Aedes aegypti Uncharacterized protein (5571317)

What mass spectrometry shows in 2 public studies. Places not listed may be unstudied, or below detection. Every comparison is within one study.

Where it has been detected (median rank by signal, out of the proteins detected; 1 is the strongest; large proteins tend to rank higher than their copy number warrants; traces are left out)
* Aag-2 cells (Aedes aegypti with Chikungunya virus)  no. 300 of 1300 (1 study)
* Aag-2 cells  no. 350 of 1400 (1 study)
* midgut  no. 1100 of 2900 (1 study)